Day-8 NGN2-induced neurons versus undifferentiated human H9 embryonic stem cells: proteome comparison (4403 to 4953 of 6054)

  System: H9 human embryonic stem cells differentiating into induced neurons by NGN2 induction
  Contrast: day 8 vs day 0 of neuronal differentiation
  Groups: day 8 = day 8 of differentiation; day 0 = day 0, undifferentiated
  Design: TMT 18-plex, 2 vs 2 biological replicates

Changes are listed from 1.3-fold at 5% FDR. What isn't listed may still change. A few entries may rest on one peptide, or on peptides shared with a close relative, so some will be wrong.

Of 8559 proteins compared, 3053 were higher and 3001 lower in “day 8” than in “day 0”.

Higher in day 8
symbol	factor	same_direction_in	q
FUT4	1.6-fold	2/2	0.0001
DIP2A	1.6-fold	2/2	7e-06
FIS1	1.6-fold	2/2	0.0001
SLC35A5	1.6-fold	2/2	0.0003
ALDH7A1	1.6-fold	2/2	3e-06
SNX14	1.6-fold	2/2	3e-06
CRTC2	1.6-fold	2/2	2e-05
YTHDF2	1.6-fold	2/2	1e-05
SBDS	1.6-fold	2/2	3e-06
CAMSAP1	1.6-fold	2/2	8e-05
VPS54	1.6-fold	2/2	0.0001
ATP2B4	1.6-fold	2/2	1e-05
FOXK2	1.6-fold	2/2	3e-06
RRAGB	1.6-fold	2/2	3e-05
RRAGC	1.6-fold	2/2	3e-06
EHHADH	1.6-fold	2/2	1e-05
CALU	1.6-fold	2/2	0.0001
FBH1	1.6-fold	2/2	0.0001
NTPCR	1.6-fold	2/2	3e-06
FH	1.6-fold	2/2	3e-06
GNPDA1	1.6-fold	2/2	8e-06
RFX3	1.6-fold	2/2	9e-06
H2BC15	1.6-fold	2/2	2e-05
RALGAPA1	1.6-fold	2/2	1e-05
CDH4	1.6-fold	2/2	0.0001
CACNA2D2	1.6-fold	2/2	1e-05
PPP1R7	1.6-fold	2/2	5e-06
UBE2E3	1.6-fold	2/2	8e-06
JRKL	1.6-fold	2/2	0.001
PRKX	1.6-fold	2/2	9e-05
COLEC12	1.6-fold	2/2	8e-05
NDUFV1	1.6-fold	2/2	5e-06
COX7A2L	1.6-fold	2/2	7e-06
TMEM97	1.6-fold	2/2	2e-05
COQ6	1.6-fold	2/2	5e-05
ST8SIA5	1.6-fold	2/2	0.0009
KICS2	1.6-fold	2/2	0.03
COPE	1.6-fold	2/2	0.0005
CPT2	1.6-fold	2/2	0.0002
PALLD	1.6-fold	2/2	4e-06
ATP5F1D	1.6-fold	2/2	2e-05
TBP	1.6-fold	2/2	0.0004
DDOST	1.6-fold	2/2	4e-06
XXYLT1	1.6-fold	2/2	5e-06
CLCN5	1.6-fold	2/2	0.0001
PFDN2	1.6-fold	2/2	4e-06
TANC1	1.6-fold	2/2	6e-06
LMF2	1.6-fold	2/2	0.0001
TBC1D10B	1.6-fold	2/2	2e-05
TYK2	1.6-fold	2/2	9e-05
GAB1	1.6-fold	2/2	2e-05
CLASP1	1.6-fold	2/2	4e-06
FAM98B	1.6-fold	2/2	8e-06
ATXN3	1.6-fold	2/2	4e-06
ZFYVE1	1.6-fold	2/2	1e-05
SH3PXD2A	1.6-fold	2/2	5e-06
H3-4	1.6-fold	2/2	4e-05
IDH3B	1.6-fold	2/2	2e-05
SYTL4	1.6-fold	2/2	0.001
RABGEF1	1.6-fold	2/2	2e-05
ZCCHC17	1.6-fold	2/2	0.0008
BIN1	1.6-fold	2/2	4e-06
KMT5C	1.6-fold	2/2	0.003
SEC23A	1.6-fold	2/2	9e-06
KPNA1	1.6-fold	2/2	4e-06
CDK19	1.6-fold	2/2	0.0002
STRIP1	1.6-fold	2/2	4e-06
MFSD4B	1.6-fold	2/2	0.0001
ATP11B	1.6-fold	2/2	4e-06
ERLIN2	1.6-fold	2/2	4e-06
LMAN2L	1.6-fold	2/2	2e-05
DUSP3	1.6-fold	2/2	9e-06
VPS39	1.6-fold	2/2	1e-05
FCHSD2	1.6-fold	2/2	2e-05
CFAP20	1.6-fold	2/2	9e-05
B3GALT6	1.6-fold	2/2	3e-05
SGTA	1.6-fold	2/2	1e-05
CTIF	1.6-fold	2/2	2e-05
CD276	1.6-fold	2/2	4e-06
ETFA	1.6-fold	2/2	6e-06
PIP4K2B	1.6-fold	2/2	8e-05
GNA11	1.6-fold	2/2	4e-06
PELI1	1.6-fold	2/2	3e-05
CAPZA2	1.6-fold	2/2	4e-05
ACVR1	1.6-fold	2/2	0.0006
TRAPPC6B	1.6-fold	2/2	0.0001
ERLIN1	1.6-fold	2/2	4e-06
TMEM11	1.6-fold	2/2	2e-05
UQCRFS1	1.6-fold	2/2	1e-05
IDI1	1.6-fold	2/2	6e-06
LHPP	1.6-fold	2/2	4e-06
CCDC149	1.6-fold	2/2	3e-05
STARD3NL	1.6-fold	2/2	0.0001
OLA1	1.6-fold	2/2	4e-06
SUMF2	1.6-fold	2/2	0.0001
ADPRM	1.6-fold	2/2	0.002
ATP1B1	1.6-fold	2/2	4e-06
NYNRIN	1.6-fold	2/2	6e-06
PI4KB	1.6-fold	2/2	4e-06
MGMT	1.6-fold	2/2	0.0007
RBM15B	1.6-fold	2/2	2e-05
PFDN5	1.6-fold	2/2	6e-06
PLCG1	1.6-fold	2/2	5e-06
AK2	1.6-fold	2/2	4e-06
PLBD2	1.6-fold	2/2	4e-05
MAPRE1	1.6-fold	2/2	0.0001
HELQ	1.6-fold	2/2	0.0001
GCFC2	1.6-fold	2/2	4e-06
MGST3	1.6-fold	2/2	2e-05
MEST	1.6-fold	2/2	3e-05
USP12	1.6-fold	2/2	0.0004
RBCK1	1.6-fold	2/2	0.0001
HSDL2	1.6-fold	2/2	0.0002
LIN54	1.6-fold	2/2	0.0006
EFNB3	1.6-fold	2/2	0.0008
RAB28	1.6-fold	2/2	0.0002
PPP2R5C	1.6-fold	2/2	3e-05
MMAA	1.6-fold	2/2	0.0003
SMURF2	1.6-fold	2/2	4e-05
C6orf89	1.6-fold	2/2	0.0001
TNS1	1.6-fold	2/2	0.0003
MT-ND2	1.6-fold	2/2	0.0004
CYP2U1	1.6-fold	2/2	0.0008
MAGI3	1.6-fold	2/2	9e-06
HERC1	1.6-fold	2/2	6e-06
FUNDC2	1.6-fold	2/2	0.01
DIP2B	1.6-fold	2/2	5e-06
FTO	1.6-fold	2/2	5e-06
SNRNP27	1.6-fold	2/2	0.004
NDUFAF4	1.6-fold	2/2	5e-06
CILP2	1.6-fold	2/2	0.0009
TAB2	1.6-fold	2/2	0.0008
NDUFV2	1.6-fold	2/2	7e-06
VPS25	1.6-fold	2/2	5e-06
CNTROB	1.6-fold	2/2	0.001
ERI3	1.6-fold	2/2	4e-05
AHDC1	1.6-fold	2/2	4e-05
RIMOC1	1.6-fold	2/2	0.0001
BDH2	1.6-fold	2/2	0.0001
H2BC26	1.6-fold	2/2	0.0002
DGCR6	1.6-fold	2/2	0.01
RASA1	1.6-fold	2/2	8e-06
DHRS1	1.6-fold	2/2	1e-05
RING1	1.6-fold	2/2	8e-05
WDFY3	1.6-fold	2/2	6e-06
C11orf68	1.6-fold	2/2	6e-06
RAB21	1.6-fold	2/2	0.0001
PTDSS2	1.6-fold	2/2	1e-05
PRPF39	1.6-fold	2/2	7e-06
NDUFB9	1.6-fold	2/2	3e-05
OS9	1.6-fold	2/2	5e-06
RNGTT	1.6-fold	2/2	7e-06
MAP1LC3B	1.6-fold	2/2	9e-05
IMMP1L	1.6-fold	2/2	0.003
ZNF740	1.6-fold	2/2	0.0004
USP20	1.6-fold	2/2	0.001
NCOA2	1.6-fold	2/2	5e-06
LPIN1	1.6-fold	2/2	3e-05
FAF2	1.5-fold	2/2	6e-06
EEFSEC	1.5-fold	2/2	5e-06
NDUFS4	1.5-fold	2/2	0.001
TMEM205	1.5-fold	2/2	8e-06
SIGMAR1	1.5-fold	2/2	5e-05
CDC42BPB	1.5-fold	2/2	1e-05
MADD	1.5-fold	2/2	3e-05
PPOX	1.5-fold	2/2	2e-05
ACSL1	1.5-fold	2/2	7e-06
NGLY1	1.5-fold	2/2	1e-05
VPS37C	1.5-fold	2/2	0.0004
IFT20	1.5-fold	2/2	0.0002
FKBP1A	1.5-fold	2/2	0.0001
COMMD9	1.5-fold	2/2	0.003
GOPC	1.5-fold	2/2	6e-06
KIAA0930	1.5-fold	2/2	0.0001
VAMP4	1.5-fold	2/2	0.0001
STAT1	1.5-fold	2/2	2e-05
YIPF4	1.5-fold	2/2	0.004
HARS2	1.5-fold	2/2	8e-06
SP3	1.5-fold	2/2	0.0001
ANKFY1	1.5-fold	2/2	7e-06
ATAD2B	1.5-fold	2/2	7e-05
GNAI1	1.5-fold	2/2	6e-05
ATP11A	1.5-fold	2/2	1e-05
PRDM11	1.5-fold	2/2	0.002
LSM2	1.5-fold	2/2	7e-06
SLC25A15	1.5-fold	2/2	4e-05
WFS1	1.5-fold	2/2	8e-06
OTULINL	1.5-fold	2/2	0.002
SMAD1	1.5-fold	2/2	4e-05
SOD2	1.5-fold	2/2	9e-06
MICALL1	1.5-fold	2/2	1e-05
MRE11	1.5-fold	2/2	0.0005
DICER1	1.5-fold	2/2	6e-06
PON2	1.5-fold	2/2	0.0003
OSTC	1.5-fold	2/2	1e-05
GALM	1.5-fold	2/2	3e-05
NSD3	1.5-fold	2/2	6e-06
TUBA4A	1.5-fold	2/2	2e-05
BLOC1S1	1.5-fold	2/2	0.009
OTULIN	1.5-fold	2/2	7e-06
TAMM41	1.5-fold	2/2	4e-05
OSBPL8	1.5-fold	2/2	6e-06
BORCS8	1.5-fold	2/2	0.0007
CLDND1	1.5-fold	2/2	6e-06
PPCS	1.5-fold	2/2	5e-05
BCL2L13	1.5-fold	2/2	2e-05
PPIP5K2	1.5-fold	2/2	6e-06
ELMO1	1.5-fold	2/2	5e-05
EBAG9	1.5-fold	2/2	2e-05
TSNAX	1.5-fold	2/2	7e-06
GBF1	1.5-fold	2/2	7e-06
ZFPM1	1.5-fold	2/2	0.02
ARFGAP3	1.5-fold	2/2	2e-05
MAPK9	1.5-fold	2/2	7e-06
UNC119	1.5-fold	2/2	2e-05
SUOX	1.5-fold	2/2	2e-05
WDR81	1.5-fold	2/2	4e-05
ZFYVE19	1.5-fold	2/2	0.0003
SAE1	1.5-fold	2/2	0.0005
FAM200A	1.5-fold	2/2	0.003
IFNAR1	1.5-fold	2/2	0.003
MT-CYB	1.5-fold	2/2	0.0006
WDR41	1.5-fold	2/2	2e-05
RPS6KA3	1.5-fold	2/2	7e-06
ECHS1	1.5-fold	2/2	3e-05
UBXN1	1.5-fold	2/2	3e-05
SLC25A21	1.5-fold	2/2	3e-05
NPTXR	1.5-fold	2/2	2e-05
AP4E1	1.5-fold	2/2	3e-05
PPP1CA	1.5-fold	2/2	1e-05
HADHB	1.5-fold	2/2	7e-06
TXNL1	1.5-fold	2/2	5e-05
ATG4B	1.5-fold	2/2	4e-05
EIF4EBP2	1.5-fold	2/2	0.01
CRELD2	1.5-fold	2/2	2e-05
R3HCC1	1.5-fold	2/2	6e-05
VDAC3	1.5-fold	2/2	2e-05
ACAT1	1.5-fold	2/2	8e-06
SLC25A32	1.5-fold	2/2	3e-05
UQCRC2	1.5-fold	2/2	7e-06
MAN2B1	1.5-fold	2/2	7e-06
TLK2	1.5-fold	2/2	2e-05
TBL2	1.5-fold	2/2	2e-05
NRM	1.5-fold	2/2	0.002
DHRS7	1.5-fold	2/2	4e-05
ATP6V1E1	1.5-fold	2/2	1e-05
ERCC6	1.5-fold	2/2	1e-05
SLFN11	1.5-fold	2/2	0.0004
SCAMP3	1.5-fold	2/2	8e-06
CAMKK2	1.5-fold	2/2	1e-05
KLHL25	1.5-fold	2/2	0.0003
ERFE	1.5-fold	2/2	0.003
EXOC8	1.5-fold	2/2	9e-06
N4BP2L2	1.5-fold	2/2	0.003
ACTR3B	1.5-fold	2/2	1e-05
ATP6V1F	1.5-fold	2/2	0.007
MRPS18C	1.5-fold	2/2	8e-05
DTD1	1.5-fold	2/2	1e-05
EEA1	1.5-fold	2/2	8e-06
MKRN2	1.5-fold	2/2	8e-06
RPS27A	1.5-fold	2/2	5e-05
MEPCE	1.5-fold	2/2	1e-05
GSS	1.5-fold	2/2	4e-05
TMEM30A	1.5-fold	2/2	0.001
LCA5	1.5-fold	2/2	0.0006
AIMP2	1.5-fold	2/2	1e-05
GK	1.5-fold	2/2	8e-06
SELENBP1	1.5-fold	2/2	8e-06
PLCD3	1.5-fold	2/2	2e-05
NAB2	1.5-fold	2/2	0.0003
EMD	1.5-fold	2/2	3e-05
FNTB	1.5-fold	2/2	9e-06
FLNC	1.5-fold	2/2	1e-05
HSD17B10	1.5-fold	2/2	2e-05
SMARCC2	1.5-fold	2/2	2e-05

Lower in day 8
gene_name	factor	same_direction_in	q
NAA20	1.6-fold	2/2	5e-06
RASA2	1.6-fold	2/2	1e-05
ZNF202	1.6-fold	2/2	0.001
CHD5	1.6-fold	2/2	4e-06
DHX35	1.6-fold	2/2	0.0001
RPP25L	1.6-fold	2/2	1e-05
TJAP1	1.6-fold	2/2	3e-05
NFS1	1.6-fold	2/2	9e-06
LRRC1	1.6-fold	2/2	3e-05
NR3C1	1.6-fold	2/2	0.003
PARG	1.6-fold	2/2	9e-05
DACT1	1.6-fold	2/2	0.0005
PSMG1	1.6-fold	2/2	2e-05
TMEM242	1.6-fold	2/2	8e-05
RAB13	1.6-fold	2/2	4e-06
EXOSC10	1.6-fold	2/2	1e-05
USP33	1.6-fold	2/2	6e-05
CDR2L	1.6-fold	2/2	1e-05
ZWILCH	1.6-fold	2/2	5e-06
APEH	1.6-fold	2/2	9e-06
GSPT1	1.6-fold	2/2	5e-06
BRCA1	1.6-fold	2/2	7e-05
MRPL50	1.6-fold	2/2	0.0001
SORD	1.6-fold	2/2	5e-06
SRGAP1	1.6-fold	2/2	0.0002
NUF2	1.6-fold	2/2	1e-05
FAM135A	1.6-fold	2/2	9e-05
LARP1	1.6-fold	2/2	1e-05
KANSL2	1.6-fold	2/2	0.0006
EFTUD2	1.6-fold	2/2	6e-06
CLP1	1.6-fold	2/2	2e-05
BTBD10	1.6-fold	2/2	0.0002
ALG6	1.6-fold	2/2	0.0002
DNAJC4	1.6-fold	2/2	0.0006
GNL1	1.6-fold	2/2	6e-06
PTBP3	1.6-fold	2/2	5e-05
LRIG2	1.6-fold	2/2	5e-05
STAU1	1.6-fold	2/2	1e-05
GRPEL1	1.6-fold	2/2	7e-06
SELENOS	1.6-fold	2/2	2e-05
NDUFB1	1.6-fold	2/2	0.002
EXOSC4	1.6-fold	2/2	2e-05
TMX2	1.6-fold	2/2	7e-05
RYBP	1.6-fold	2/2	9e-05
ATL3	1.6-fold	2/2	0.0002
USO1	1.6-fold	2/2	5e-06
TANGO6	1.6-fold	2/2	6e-06
ALKBH8	1.6-fold	2/2	0.0006
METTL13	1.6-fold	2/2	8e-06
PIK3R4	1.6-fold	2/2	5e-06
EIF2B4	1.6-fold	2/2	2e-05
ZFP36L1	1.6-fold	2/2	0.001
MTCL1	1.6-fold	2/2	1e-05
MRPL49	1.6-fold	2/2	5e-05
USP8	1.6-fold	2/2	5e-06
SARS2	1.6-fold	2/2	7e-06
SCUBE2	1.6-fold	2/2	0.001
LRPAP1	1.6-fold	2/2	0.0002
WDR44	1.6-fold	2/2	1e-05
NIPBL	1.6-fold	2/2	1e-05
PRMT5	1.6-fold	2/2	5e-06
CNTRL	1.6-fold	2/2	4e-05
PDE2A	1.6-fold	2/2	2e-05
RAD21	1.6-fold	2/2	0.001
MAD2L1	1.5-fold	2/2	0.0002
EXOSC8	1.5-fold	2/2	8e-06
PEX3	1.5-fold	2/2	2e-05
EXOSC7	1.5-fold	2/2	6e-06
DNTTIP1	1.5-fold	2/2	6e-06
BRD3	1.5-fold	2/2	0.0004
PLIN3	1.5-fold	2/2	6e-06
PRMT1	1.5-fold	2/2	7e-06
AP5B1	1.5-fold	2/2	3e-05
CFAP97	1.5-fold	2/2	0.0001
BZW1	1.5-fold	2/2	1e-05
SORBS3	1.5-fold	2/2	3e-05
SNRPA1	1.5-fold	2/2	6e-06
NINL	1.5-fold	2/2	0.0009
CEP85	1.5-fold	2/2	0.0001
MFAP3	1.5-fold	2/2	0.001
SHROOM2	1.5-fold	2/2	8e-06
KCTD9	1.5-fold	2/2	1e-05
MRPL51	1.5-fold	2/2	4e-05
COP1	1.5-fold	2/2	0.0001
LRRCC1	1.5-fold	2/2	0.001
GPD1	1.5-fold	2/2	0.0004
SWAP70	1.5-fold	2/2	6e-06
CLASP2	1.5-fold	2/2	1e-05
LGALSL	1.5-fold	2/2	1e-05
NAA40	1.5-fold	2/2	0.0002
MRS2	1.5-fold	2/2	2e-05
CHD4	1.5-fold	2/2	1e-05
VAT1	1.5-fold	2/2	6e-06
HECTD1	1.5-fold	2/2	6e-06
SMG5	1.5-fold	2/2	3e-05
NOCT	1.5-fold	2/2	2e-05
TMEM223	1.5-fold	2/2	0.001
FKBP4	1.5-fold	2/2	6e-06
ANKRD24	1.5-fold	2/2	0.001
EXOSC9	1.5-fold	2/2	7e-05
CCNK	1.5-fold	2/2	8e-05
AHCY	1.5-fold	2/2	6e-06
UTRN	1.5-fold	2/2	6e-06
CCHCR1	1.5-fold	2/2	0.0004
ADA	1.5-fold	2/2	0.0001
RPL24	1.5-fold	2/2	6e-06
PIK3R2	1.5-fold	2/2	8e-06
IRF3	1.5-fold	2/2	0.001
CDK1	1.5-fold	2/2	1e-05
ZNF691	1.5-fold	2/2	0.003
PDCD10	1.5-fold	2/2	8e-06
ATRX	1.5-fold	2/2	2e-05
P3H1	1.5-fold	2/2	6e-06
SNRNP200	1.5-fold	2/2	7e-06
MTSS2	1.5-fold	2/2	0.006
SEH1L	1.5-fold	2/2	1e-05
PPP2R3C	1.5-fold	2/2	0.0004
CTC1	1.5-fold	2/2	0.004
IFRD1	1.5-fold	2/2	0.0009
KDM2A	1.5-fold	2/2	2e-05
TBL1X	1.5-fold	2/2	7e-06
GTPBP4	1.5-fold	2/2	1e-05
USP19	1.5-fold	2/2	7e-06
WRAP73	1.5-fold	2/2	0.007
ELP4	1.5-fold	2/2	6e-05
ANKRD40	1.5-fold	2/2	0.0004
FBXO28	1.5-fold	2/2	0.0002
AASDH	1.5-fold	2/2	0.0005
WDR83	1.5-fold	2/2	8e-05
INO80B	1.5-fold	2/2	0.009
NCCRP1	1.5-fold	2/2	0.001
TTI2	1.5-fold	2/2	2e-05
PCYT1B	1.5-fold	2/2	2e-05
RBMXL1	1.5-fold	2/2	0.001
TAF4	1.5-fold	2/2	0.001
UBL4A	1.5-fold	2/2	8e-06
UBTF	1.5-fold	2/2	2e-05
NUP62	1.5-fold	2/2	7e-06
STXBP5	1.5-fold	2/2	0.007
POP1	1.5-fold	2/2	8e-06
ZMAT2	1.5-fold	2/2	0.0008
TYW3	1.5-fold	2/2	0.0003
ODF2	1.5-fold	2/2	0.0003
GPS2	1.5-fold	2/2	7e-05
SNAPC3	1.5-fold	2/2	6e-05
CKAP2	1.5-fold	2/2	0.0005
RPS24	1.5-fold	2/2	1e-05
BAG4	1.5-fold	2/2	7e-06
ZC3H13	1.5-fold	2/2	2e-05
SDE2	1.5-fold	2/2	0.0006
CHRAC1	1.5-fold	2/2	3e-05
TTC7A	1.5-fold	2/2	0.008
WTAP	1.5-fold	2/2	7e-06
SS18	1.5-fold	2/2	0.003
SH3GL1	1.5-fold	2/2	9e-06
C9orf78	1.5-fold	2/2	2e-05
GINS1	1.5-fold	2/2	7e-06
KIF15	1.5-fold	2/2	7e-06
VARS1	1.5-fold	2/2	8e-05
SMC2	1.5-fold	2/2	7e-06
FBXO2	1.5-fold	2/2	7e-06
RAB5A	1.5-fold	2/2	2e-05
PRKCI	1.5-fold	2/2	1e-05
CEP164	1.5-fold	2/2	0.01
OBSL1	1.5-fold	2/2	0.0008
MB21D2	1.5-fold	2/2	8e-06
MIX23	1.5-fold	2/2	8e-06
SLU7	1.5-fold	2/2	8e-05
ARHGAP11A	1.5-fold	2/2	0.0002
SMU1	1.5-fold	2/2	0.0002
MAU2	1.5-fold	2/2	0.0005
PHLDB1	1.5-fold	2/2	1e-05
NRDC	1.5-fold	2/2	8e-06
MLH1	1.5-fold	2/2	8e-06
HNRNPC	1.5-fold	2/2	2e-05
UBE2K	1.5-fold	2/2	2e-05
H3BN98	1.5-fold	2/2	2e-05
APIP	1.5-fold	2/2	8e-06
GMDS	1.5-fold	2/2	8e-06
DUSP11	1.5-fold	2/2	0.0001
GGCX	1.5-fold	2/2	8e-06
INPP5J	1.5-fold	2/2	0.02
KIFC1	1.5-fold	2/2	0.002
B4GALNT4	1.5-fold	2/2	0.0008
ZNF48	1.5-fold	2/2	0.0004
KHDRBS1	1.5-fold	2/2	8e-05
CDC25C	1.5-fold	2/2	9e-06
PMF1	1.5-fold	2/2	2e-05
MORC2	1.5-fold	2/2	9e-06
ANKRD11	1.5-fold	2/2	1e-05
WRAP53	1.5-fold	2/2	3e-05
ABHD5	1.5-fold	2/2	8e-05
NUDT15	1.5-fold	2/2	6e-05
CBX3	1.5-fold	2/2	0.001
ADAM17	1.5-fold	2/2	0.0001
KIF21B	1.5-fold	2/2	4e-05
VANGL1	1.5-fold	2/2	9e-06
NUDC	1.5-fold	2/2	9e-06
BFAR	1.5-fold	2/2	7e-05
TBC1D8	1.5-fold	2/2	0.03
SETDB1	1.5-fold	2/2	5e-05
HDGFL2	1.5-fold	2/2	9e-06
ABI1	1.5-fold	2/2	4e-05
CHKA	1.5-fold	2/2	0.0007
FARS2	1.5-fold	2/2	6e-05
MDC1	1.5-fold	2/2	1e-05
STAG2	1.5-fold	2/2	4e-05
FLVCR1	1.5-fold	2/2	0.0002
POLG2	1.5-fold	2/2	1e-05
NUDT9	1.5-fold	2/2	1e-05
GAPDH	1.5-fold	2/2	0.0001
LENG8	1.5-fold	2/2	1e-05
PGAP6	1.5-fold	2/2	0.002
RUVBL2	1.5-fold	2/2	1e-05
MED10	1.5-fold	2/2	0.0001
SLIT2	1.5-fold	2/2	0.004
HDAC3	1.5-fold	2/2	0.0001
ZMPSTE24	1.5-fold	2/2	2e-05
ADSL	1.5-fold	2/2	2e-05
ZC3H4	1.5-fold	2/2	0.0001
MAN1B1	1.5-fold	2/2	0.0001
AHI1	1.5-fold	2/2	0.0002
MRPS18B	1.5-fold	2/2	7e-05
TAF1	1.5-fold	2/2	3e-05
CDV3	1.5-fold	2/2	6e-05
SIX4	1.5-fold	2/2	0.0003
ARHGEF2	1.5-fold	2/2	4e-05
ZNF444	1.5-fold	2/2	0.008
ACBD3	1.5-fold	2/2	1e-05
PPIL2	1.5-fold	2/2	3e-05
AMT	1.5-fold	2/2	0.0002
MTG1	1.5-fold	2/2	3e-05
RHEB	1.5-fold	2/2	1e-05
SNRNP40	1.5-fold	2/2	1e-05
RNASEH1	1.5-fold	2/2	0.0004
PIK3AP1	1.5-fold	2/2	0.0003
REEP5	1.5-fold	2/2	0.0001
KMT2B	1.5-fold	2/2	0.0003
GALNT12	1.5-fold	2/2	0.003
CDC45	1.5-fold	2/2	0.0002
HDDC3	1.5-fold	2/2	5e-05
FANCF	1.5-fold	2/2	0.002
LIG3	1.5-fold	2/2	1e-05
SRPK2	1.5-fold	2/2	0.0003
PTCD3	1.5-fold	2/2	9e-05
TRAF3IP1	1.5-fold	2/2	0.006
GPANK1	1.5-fold	2/2	0.003
SLC12A7	1.5-fold	2/2	1e-05
NOPCHAP1	1.5-fold	2/2	0.0004
CLPTM1	1.5-fold	2/2	2e-05
UCK1	1.5-fold	2/2	0.002
SDF4	1.5-fold	2/2	0.0003
SIN3A	1.5-fold	2/2	1e-05
WDR25	1.5-fold	2/2	0.0003
ANAPC1	1.5-fold	2/2	1e-05
NAMPT	1.5-fold	2/2	1e-05
HAUS8	1.5-fold	2/2	1e-05
MTMR10	1.5-fold	2/2	3e-05
SERPING1	1.5-fold	2/2	0.0001
TPD52L2	1.5-fold	2/2	1e-05
TMEM115	1.5-fold	2/2	0.0003
EXOSC6	1.5-fold	2/2	2e-05
GPN3	1.5-fold	2/2	2e-05
SMC4	1.5-fold	2/2	2e-05
AHSA1	1.5-fold	2/2	1e-05
PLRG1	1.5-fold	2/2	4e-05
FBXO46	1.5-fold	2/2	0.002
CYB5A	1.5-fold	2/2	0.002
SKIL	1.5-fold	2/2	0.002
NCAPD3	1.5-fold	2/2	6e-05
H1-3	1.5-fold	2/2	0.004
MTM1	1.5-fold	2/2	9e-05
ZNF397	1.5-fold	2/2	0.005
DPYSL3	1.5-fold	2/2	2e-05
DHPS	1.5-fold	2/2	2e-05
DCLRE1A	1.5-fold	2/2	0.0005